# Effect of growth at 32 °C versus 37 °C on the proteome of CPSF6-knockdown human U-2 OS cells [1-191 of 382]

U-2 OS osteosarcoma cells depleted of the polyadenylation factor CPSF6 by lentiviral shRNA were grown for four days at 32 °C or 37 °C and compared by whole-cell proteomics. CPSF6, part of cleavage factor Im, promotes distal polyadenylation site use. Knocking it down alters circadian temperature compensation in these cells.

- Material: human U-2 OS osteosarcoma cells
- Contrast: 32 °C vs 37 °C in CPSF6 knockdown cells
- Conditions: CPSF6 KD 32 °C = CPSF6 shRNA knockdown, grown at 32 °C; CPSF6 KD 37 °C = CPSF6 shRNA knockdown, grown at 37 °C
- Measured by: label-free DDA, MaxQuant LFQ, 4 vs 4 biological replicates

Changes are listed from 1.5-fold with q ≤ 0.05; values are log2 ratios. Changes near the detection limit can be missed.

Of 4284 proteins compared, 151 were higher and 231 lower in “CPSF6 KD 32 °C” than in “CPSF6 KD 37 °C”.

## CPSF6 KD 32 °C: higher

| gene | accession | log2 fold change | same direction in |
| --- | --- | --- | --- |
| GSTM4/GSTM1 | Q03013 | +3.4 | 4/4 |
| CIT | O14578 | +3.4 | 4/4 |
| RBM3 | P98179 | +2.8 | 4/4 |
| DDX43 | Q9NXZ2 | +2.5 | 4/4 |
| CKS1B | P61024 | +2.4 | 4/4 |
| DHFR | P00374 | +2.2 | 4/4 |
| IFIT1 | P09914 | +2.1 | 4/4 |
| DLGAP5 | Q15398 | +2.1 | 4/4 |
| APOBEC3B | Q9UH17 | +2.1 | 4/4 |
| SPAG5 | Q96R06 | +2.1 | 4/4 |
| TYMS | P04818 | +2.0 | 4/4 |
| CDCA8 | Q53HL2 | +1.9 | 4/4 |
| NUSAP1 | Q9BXS6 | +1.9 | 4/4 |
| RACGAP1 | Q9H0H5 | +1.8 | 4/4 |
| INCENP | Q9NQS7 | +1.7 | 4/4 |
| KIF22 | Q14807 | +1.7 | 4/4 |
| KPNA2 | P52292 | +1.6 | 4/4 |
| KIF11 | P52732 | +1.6 | 4/4 |
| KDM2A | Q9Y2K7 | +1.6 | 4/4 |
| SMTN | P53814 | +1.6 | 4/4 |
| UBE2C | O00762 | +1.6 | 4/4 |
| UBE2T | Q9NPD8 | +1.5 | 4/4 |
| KIF23 | Q02241 | +1.5 | 4/4 |
| CDK1 | P06493 | +1.5 | 4/4 |
| KIF20A | O95235 | +1.4 | 4/4 |
| CCNB1 | P14635 | +1.4 | 4/4 |
| HMGCS1 | Q01581 | +1.4 | 4/4 |
| MAGEA1 | P43355 | +1.4 | 4/4 |
| LIG1 | P18858 | +1.4 | 4/4 |
| CIRBP | Q14011 | +1.3 | 4/4 |
| SHCBP1 | Q8NEM2 | +1.3 | 4/4 |
| KIF2C | Q99661 | +1.3 | 4/4 |
| UBE2S | Q16763 | +1.3 | 4/4 |
| AURKB | Q96GD4 | +1.3 | 4/4 |
| METAP2 | P50579 | +1.3 | 4/4 |
| PBK | Q96KB5 | +1.3 | 4/4 |
| TOP2A | P11388 | +1.3 | 4/4 |
| DPH6 | Q7L8W6 | +1.2 | 4/4 |
| ZNF185 | O15231 | +1.2 | 4/4 |
| ASF1B | Q9NVP2 | +1.2 | 4/4 |
| ANLN | Q9NQW6 | +1.2 | 4/4 |
| MKI67 | P46013 | +1.2 | 4/4 |
| TFB2M | Q9H5Q4 | +1.2 | 4/4 |
| ERCC6L | Q2NKX8 | +1.1 | 4/4 |
| WDHD1 | O75717 | +1.1 | 4/4 |
| AK6 | Q9Y3D8 | +1.1 | 4/4 |
| TK1 | P04183 | +1.1 | 4/4 |
| ECM1 | Q16610 | +1.1 | 4/4 |
| CNTNAP1 | P78357 | +1.1 | 4/4 |
| IMUP | Q9GZP8 | +1.1 | 4/4 |
| TPX2 | Q9ULW0 | +1.0 | 4/4 |
| TRIM26 | Q12899 | +1.0 | 4/4 |
| BRAT1 | Q6PJG6 | +1.0 | 4/4 |
| RAD18 | Q9NS91 | +1.0 | 4/4 |
| PCLAF | Q15004 | +1.0 | 4/4 |
| S100A2 | P29034 | +1.0 | 3/3 |
| KIFC1 | Q9BW19 | +1.0 | 4/4 |
| SKA3 | Q8IX90 | +1.0 | 4/4 |
| SRSF5 | Q13243 | +1.0 | 4/4 |
| CAV1 | Q03135 | +1.0 | 4/4 |
| TACC3 | Q9Y6A5 | +1.0 | 4/4 |
| ADI1 | Q9BV57 | +1.0 | 4/4 |
| ALG1 | Q9BT22 | +1.0 | 4/4 |
| FANCD2 | Q9BXW9 | +0.9 | 4/4 |
| UACA | Q9BZF9 | +0.9 | 4/4 |
| ISG15 | P05161 | +0.9 | 4/4 |
| MRI1 | Q9BV20 | +0.9 | 4/4 |
| C5orf22 | Q49AR2 | +0.9 | 4/4 |
| PFN2 | P35080 | +0.9 | 4/4 |
| MLLT11 | Q13015 | +0.9 | 4/4 |
| PUS7 | Q96PZ0 | +0.8 | 4/4 |
| EBP | Q15125 | +0.8 | 4/4 |
| ARRB2 | P32121 | +0.8 | 4/4 |
| CDC45 | O75419 | +0.8 | 4/4 |
| HACL1 | Q9UJ83 | +0.8 | 4/4 |
| URM1 | Q9BTM9 | +0.8 | 4/4 |
| BZW1 | Q7L1Q6 | +0.8 | 4/4 |
| CD2BP2 | O95400 | +0.8 | 4/4 |
| PA2G4 | Q9UQ80 | +0.8 | 4/4 |
| NSUN5 | Q96P11 | +0.8 | 4/4 |
| TOPBP1 | Q92547 | +0.8 | 4/4 |
| NDC80 | O14777 | +0.8 | 4/4 |
| SRXN1 | Q9BYN0 | +0.8 | 4/4 |
| SHTN1 | A0MZ66 | +0.8 | 4/4 |

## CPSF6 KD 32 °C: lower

| gene | accession | log2 fold change | same direction in |
| --- | --- | --- | --- |
| LAMB1 | P07942 | -3.0 | 4/4 |
| C4B/C4A | P0C0L5 | -2.9 | 4/4 |
| PXDN | Q92626 | -2.5 | 4/4 |
| ABAT | P80404 | -2.2 | 4/4 |
| GGCX | P38435 | -2.1 | 4/4 |
| EIF4A2 | Q14240 | -2.1 | 4/4 |
| HTRA1 | Q92743 | -1.8 | 4/4 |
| SLC12A7 | Q9Y666 | -1.8 | 2/2 |
| PPIC | P45877 | -1.7 | 4/4 |
| SERPINE1 | P05121 | -1.7 | 4/4 |
| TEP1 | Q99973 | -1.6 | 2/2 |
| PBXIP1 | Q96AQ6 | -1.6 | 4/4 |
| HSPG2 | P98160 | -1.5 | 4/4 |
| LAMC2 | Q13753 | -1.4 | 4/4 |
| CTSZ | Q9UBR2 | -1.3 | 4/4 |
| FNDC3B | Q53EP0 | -1.2 | 4/4 |
| GPC6 | Q9Y625 | -1.2 | 4/4 |
| NUDCD3 | Q8IVD9 | -1.2 | 4/4 |
| SORT1 | Q99523 | -1.1 | 3/3 |
| RNF213 | Q63HN8 | -1.1 | 4/4 |
| PLAU | P00749 | -1.1 | 4/4 |
| BCL2L1 | Q07817 | -1.1 | 4/4 |
| AMIGO2 | Q86SJ2 | -1.1 | 3/3 |
| TPP1 | O14773 | -1.1 | 4/4 |
| GALNT7 | Q86SF2 | -1.1 | 4/4 |
| FAM114A1 | Q8IWE2 | -1.1 | 4/4 |
| ANXA4 | P09525 | -1.1 | 4/4 |
| CEMIP2 | Q9UHN6 | -1.1 | 4/4 |
| PODXL | O00592 | -1.1 | 4/4 |
| ABCB1 | P08183 | -1.1 | 4/4 |
| GGT7 | Q9UJ14 | -1.1 | 4/4 |
| ARSA | P15289 | -1.0 | 4/4 |
| CRELD1 | Q96HD1 | -1.0 | 4/4 |
| PTK7 | Q13308 | -1.0 | 4/4 |
| DPP7 | Q9UHL4 | -1.0 | 3/3 |
| DST | Q03001 | -1.0 | 4/4 |
| DYNC1LI2 | O43237 | -1.0 | 4/4 |
| DBT | P11182 | -1.0 | 4/4 |
| CNPY3 | Q9BT09 | -1.0 | 4/4 |
| GOLGA4 | Q13439 | -1.0 | 4/4 |
| ERMP1 | Q7Z2K6 | -1.0 | 4/4 |
| FUCA1 | P04066 | -1.0 | 4/4 |
| P4HA1 | P13674 | -1.0 | 4/4 |
| LAMC1 | P11047 | -1.0 | 4/4 |
| EPDR1 | Q9UM22 | -1.0 | 4/4 |
| ALDH4A1 | P30038 | -1.0 | 4/4 |
| USP28 | Q96RU2 | -1.0 | 4/4 |
| CDH2 | P19022 | -0.9 | 4/4 |
| GALNS | P34059 | -0.9 | 4/4 |
| GATD3 | P0DPI2 | -0.9 | 4/4 |
| ENPP4 | Q9Y6X5 | -0.9 | 4/4 |
| PTPRJ | Q12913 | -0.9 | 2/2 |
| P4HA2 | O15460 | -0.9 | 4/4 |
| ADD3 | Q9UEY8 | -0.9 | 4/4 |
| TPD52L1 | Q16890 | -0.9 | 2/2 |
| HADH | Q16836 | -0.9 | 4/4 |
| SERPINH1 | P50454 | -0.9 | 4/4 |
| FUT8 | Q9BYC5 | -0.9 | 4/4 |
| PLOD1 | Q02809 | -0.9 | 4/4 |
| SYNE2 | Q8WXH0 | -0.9 | 4/4 |
| LIPA | P38571 | -0.9 | 4/4 |
| ITGAV | P06756 | -0.9 | 4/4 |
| ALDH6A1 | Q02252 | -0.9 | 4/4 |
| AP2A2 | O94973 | -0.9 | 3/3 |
| GALNT16 | Q8N428 | -0.9 | 4/4 |
| NT5DC2 | Q9H857 | -0.9 | 4/4 |
| TP53BP1 | Q12888 | -0.9 | 4/4 |
| ITGA2 | P17301 | -0.9 | 4/4 |
| PTK2 | Q05397 | -0.9 | 4/4 |
| STT3A | P46977 | -0.9 | 4/4 |
| DPY19L1 | Q2PZI1 | -0.8 | 4/4 |
| GLG1 | Q92896 | -0.8 | 4/4 |
| SOX9/SOX10/SOX8 | P48436 | -0.8 | 2/2 |
| GALNT2 | Q10471 | -0.8 | 4/4 |
| ARVCF | O00192 | -0.8 | 3/3 |
| HMGCL | P35914 | -0.8 | 4/4 |
| NDUFV3 | P56181 | -0.8 | 4/4 |
| COQ8B | Q96D53 | -0.8 | 4/4 |
| CLEC11A | Q9Y240 | -0.8 | 4/4 |
| NXN | Q6DKJ4 | -0.8 | 3/3 |
| IGF2R | P11717 | -0.8 | 4/4 |
| STAT5B/STAT5A | P51692 | -0.8 | 4/4 |
| HAPLN1 | P10915 | -0.8 | 3/3 |
| ITGB5 | P18084 | -0.8 | 4/4 |

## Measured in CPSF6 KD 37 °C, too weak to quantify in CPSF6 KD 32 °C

| gene | accession | replicates detected |
| --- | --- | --- |
| BST2 | Q10589 | 4/4 |
| NOG | Q13253 | 4/4 |
| CRYL1 | Q9Y2S2 | 4/4 |
| SLC27A1 | Q6PCB7 | 4/4 |
| CFDP1 | Q9UEE9 | 4/4 |
| SLC44A1 | Q8WWI5 | 4/4 |
| SMOC1 | Q9H4F8 | 4/4 |
| UBXN4 | Q92575 | 4/4 |
| PLA2G15 | Q8NCC3 | 4/4 |
| COG1 | Q8WTW3 | 4/4 |
| PDRG1 | Q9NUG6 | 4/4 |
| BNIP3L | O60238 | 4/4 |
| ATP9A | O75110 | 4/4 |
| SYCE1 | Q8N0S2 | 4/4 |
| GDAP1 | Q8TB36 | 4/4 |
| SPAST | Q9UBP0 | 4/4 |
| POLR3F | Q9H1D9 | 4/4 |
| UBA7 | P41226 | 4/4 |
| SLC38A10 | Q9HBR0 | 4/4 |
| BRD7 | Q9NPI1 | 4/4 |
| REXO4 | Q9GZR2 | 4/4 |
| EPHB2 | P29323 | 4/4 |
| ACAD10 | Q6JQN1 | 4/4 |

RBM3 rises strongly at 32 °C, as in cells with intact CPSF6. Unlike the control cells, the knockdown cells show many mitotic proteins higher at the cooler temperature, including CDK1, CCNB1, KIF11, KIF20A and INCENP, which points to a change in proliferation. Extracellular matrix and secreted proteins such as laminin β1, complement C4, peroxidasin and SERPINE1 are lower at 32 °C.